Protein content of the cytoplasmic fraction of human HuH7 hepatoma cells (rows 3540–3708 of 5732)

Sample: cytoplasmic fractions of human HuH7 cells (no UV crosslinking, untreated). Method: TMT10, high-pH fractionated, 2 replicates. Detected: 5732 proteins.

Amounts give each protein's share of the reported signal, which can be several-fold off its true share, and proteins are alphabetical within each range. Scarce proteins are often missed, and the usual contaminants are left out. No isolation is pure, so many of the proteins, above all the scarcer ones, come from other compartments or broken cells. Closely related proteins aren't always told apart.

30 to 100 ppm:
ABCB6 (ATP-binding cassette sub-family B member 6, mitochondrial)
ADH6 (Alcohol dehydrogenase 6)
AGR2 (Anterior gradient protein 2 homolog)
AKAP12 (A-kinase anchor protein 12)
AKT1 (RAC-alpha serine/threonine-protein kinase)
ALG8 (Dolichyl pyrophosphate Glc1Man9GlcNAc2 alpha-1,3-glucosyltransferase)
AMACR (Alpha-methylacyl-CoA racemase)
ANKRD50 (Ankyrin repeat domain-containing protein 50)
ANKRD54 (Ankyrin repeat domain-containing protein 54)
AP4E1 (AP-4 complex subunit epsilon-1)
APPL1 (DCC-interacting protein 13-alpha)
ARG2 (Arginase-2, mitochondrial)
ARRB1 (Beta-arrestin-1)
ATRIP (ATR-interacting protein)
BCL10 (B-cell lymphoma/leukemia 10)
BECN1 (Beclin-1)
BRF1 (BRF1 homolog, subunit of RNA polymerase III transcription initiation factor IIIB (S. cerevisiae), isoform CRA_d)
BTBD1 (BTB/POZ domain-containing protein 1)
C1GALT1 (Glycoprotein-N-acetylgalactosamine 3-beta-galactosyltransferase 1)
C1orf198 (Uncharacterized protein C1orf198)
CAMSAP1 (Calmodulin-regulated spectrin-associated protein 1)
CASP2 (Caspase-2)
CASP6 (Caspase-6)
CCDC18 (Coiled-coil domain-containing protein 18)
CDC20 (Cell division cycle protein 20 homolog)
CIR1 (Corepressor interacting with RBPJ 1)
CISD1 (CDGSH iron-sulfur domain-containing protein 1)
CLTA (Clathrin light chain A)
CMC1 (COX assembly mitochondrial protein homolog)
COPS7B (COP9 signalosome complex subunit 7b)
COPZ1 (Coatomer subunit zeta-1)
CPS1 (Carbamoyl-phosphate synthase [ammonia], mitochondrial)
CPSF2 (Cleavage and polyadenylation specificity factor subunit 2)
CRLF3 (Cytokine receptor-like factor 3)
CTTNBP2NL (CTTNBP2 N-terminal-like protein)
CYB5B (Cytochrome b5 type B)
DAXX (Death domain-associated protein 6)
DENND5B (DENN domain-containing protein 5B)
DENND6A (Protein DENND6A)
DIDO1 (Death-inducer obliterator 1)
DNAJB2 (DnaJ homolog subfamily B member 2)
DNAJB6 (DnaJ homolog subfamily B member 6)
EDRF1 (Erythroid differentiation-related factor 1)
EHBP1L1 (EH domain-binding protein 1-like protein 1)
EHHADH (Peroxisomal bifunctional enzyme)
ERI1 (3'-5' exoribonuclease 1)
EXOSC6 (Exosome complex component MTR3)
EYA3 (Protein phosphatase EYA3)
FAHD2A (Oxaloacetate tautomerase FAHD2A, mitochondrial)
FAM118B (Protein FAM118B)
FBXL18 (F-box/LRR-repeat protein 18)
FBXO2 (F-box only protein 2)
FBXO6 (F-box only protein 6)
FIBP (Acidic fibroblast growth factor intracellular-binding protein)
GAB1 (GRB2-associated-binding protein 1)
GABARAP (GABA type A receptor-associated protein)
GGA3 (ADP-ribosylation factor-binding protein GGA3)
GJA1 (Gap junction alpha-1 protein)
GLO1 (Lactoylglutathione lyase)
GLUD2 (Glutamate dehydrogenase 2, mitochondrial)
GNAI2 (Guanine nucleotide-binding protein G(i) subunit alpha-2)
GOLM1 (Golgi membrane protein 1)
GOLM2 (Protein GOLM2)
GPX7 (Glutathione peroxidase 7)
GSK3B (Glycogen synthase kinase-3 beta)
GSTM1 (Glutathione S-transferase Mu 1)
GUK1 (Guanylate kinase)
GULP1 (PTB domain-containing engulfment adapter protein 1)
H6PD (GDH/6PGL endoplasmic bifunctional protein)
HAAO (3-hydroxyanthranilate 3,4-dioxygenase)
HEATR6 (HEAT repeat-containing protein 6)
HELZ (Probable helicase with zinc finger domain)
HMGN1 (Non-histone chromosomal protein HMG-14)
HSPG2 (Basement membrane-specific heparan sulfate proteoglycan core protein)
IGBP1 (Immunoglobulin-binding protein 1)
INTS7 (Integrator complex subunit 7)
ISOC2 (Isochorismatase domain-containing protein 2)
ITPA (Inosine triphosphate pyrophosphatase)
ITSN2 (Intersectin-2)
LANCL2 (LanC-like protein 2)
LMF2 (Lipase maturation factor 2)
LNPK (Endoplasmic reticulum junction formation protein lunapark)
LRSAM1 (E3 ubiquitin-protein ligase LRSAM1)
LSM6 (U6 snRNA-associated Sm-like protein LSm6)
MB21D2 (Nucleotidyltransferase MB21D2)
METAP1 (Methionine aminopeptidase 1)
METTL1 (tRNA (guanine-N(7)-)-methyltransferase)
METTL16 (RNA N(6)-adenosine-methyltransferase METTL16)
MICB (MHC class I polypeptide-related sequence B)
MRPL30 (Large ribosomal subunit protein uL30m)
MRPL46 (Large ribosomal subunit protein mL46)
MRPL55 (Large ribosomal subunit protein mL55)
MRPS18A (28S ribosomal protein S18a, mitochondrial)
MRTFB (Myocardin-related transcription factor B)
MYL12A (Myosin regulatory light chain 12A)
MYOC (Myocilin)
NAGPA (N-acetylglucosamine-1-phosphodiester alpha-N-acetylglucosaminidase)
NCAM1 (Neural cell adhesion molecule 1)
NDUFA6 (NADH dehydrogenase [ubiquinone] 1 alpha subcomplex subunit 6)
NDUFV2 (NADH dehydrogenase [ubiquinone] flavoprotein 2, mitochondrial)
NPR2 (Atrial natriuretic peptide receptor 2)
NR2F6 (Nuclear receptor subfamily 2 group F member 6)
NSUN4 (5-cytosine rRNA methyltransferase NSUN4)
NSUN5 (28S rRNA (cytosine-C(5))-methyltransferase)
NUDT12 (Peroxisomal NADH pyrophosphatase NUDT12)
NUDT19 (Acyl-coenzyme A diphosphatase NUDT19)
NUP58 (Nucleoporin p58/p45)
OTUD6B (OTU domain containing 6B, isoform CRA_b)
P3H4 (Endoplasmic reticulum protein SC65)
PAAF1 (Proteasomal ATPase-associated factor 1)
PAXBP1 (PAX3- and PAX7-binding protein 1)
PCTP (Phosphatidylcholine transfer protein)
PDE3A (cGMP-inhibited 3',5'-cyclic phosphodiesterase 3A)
PFKFB3 (6-phosphofructo-2-kinase/fructose-2,6-bisphosphatase 3)
PHACTR2 (Phosphatase and actin regulator)
PHF3 (PHD finger protein 3)
PIGK (GPI-anchor transamidase)
PIK3R2 (Phosphatidylinositol 3-kinase regulatory subunit beta)
PKP1 (Plakophilin-1)
PPIC (Peptidyl-prolyl cis-trans isomerase C)
PRDX5 (Peroxiredoxin-5, mitochondrial)
PRMT9 (Protein arginine N-methyltransferase 9)
PRR14L (Protein PRR14L)
PTMA (Prothymosin alpha)
PTPRM (Receptor-type tyrosine-protein phosphatase mu)
RAD51 (DNA repair protein RAD51 homolog 1)
RAD9A (Cell cycle checkpoint control protein RAD9A)
RBMX2 (RNA-binding motif protein, X-linked 2)
RMDN3 (Regulator of microtubule dynamics protein 3)
RNF167 (E3 ubiquitin-protein ligase RNF167)
RPL26L1 (Ribosomal protein uL24-like)
RRM2B (Ribonucleoside-diphosphate reductase subunit M2 B)
RUFY2 (RUN and FYVE domain-containing protein 2)
RWDD1 (RWD domain-containing protein 1)
SAMD4B (Protein Smaug homolog 2)
SCAF11 (Protein SCAF11)
SDF2 (Stromal cell-derived factor 2)
SENP6 (Sentrin-specific protease 6)
SERPING1 (Plasma protease C1 inhibitor)
SH3BGRL3 (SH3 domain-binding glutamic acid-rich-like protein 3)
SLC2A8 (Solute carrier family 2, facilitated glucose transporter member 8)
SLC31A1 (High affinity copper uptake protein 1)
SLC38A4 (Sodium-coupled neutral amino acid transporter 4)
SMARCA5 (SWI/SNF-related matrix-associated actin-dependent regulator of chromatin subfamily A member 5)
SNRNP27 (U4/U6.U5 small nuclear ribonucleoprotein 27 kDa protein)
SNX12 (Sorting nexin-12)
SNX9 (Sorting nexin)
SPAST (Spastin)
SPCS3 (Signal peptidase complex subunit 3)
STAG2 (Cohesin subunit SA-2)
STARD3NL (MLN64 N-terminal domain homolog)
TBC1D24 (TBC1 domain family member 24)
TMEM205 (Transmembrane protein 205)
TMEM230 (Transmembrane protein 230)
TMEM97 (Sigma intracellular receptor 2)
TNPO2 (Transportin-2)
TRAPPC8 (Trafficking protein particle complex subunit 8)
UBE2T (Ubiquitin-conjugating enzyme E2 T)
UBXN7 (UBX domain-containing protein 7)
UCKL1 (Uridine-cytidine kinase-like 1)
UQCRB (Cytochrome b-c1 complex subunit 7)
USP28 (Ubiquitin carboxyl-terminal hydrolase 28)
UTP14A (U3 small nucleolar RNA-associated protein 14 homolog A)
VAMP5 (Vesicle-associated membrane protein 5)
WIPF3 (WAS/WASL-interacting protein family member 3)
WNK2 (Serine/threonine-protein kinase WNK2)
WWC2 (Protein WWC2)
ZNF207 (BUB3-interacting and GLEBS motif-containing protein ZNF207)
ZNF768 (Zinc finger protein 768)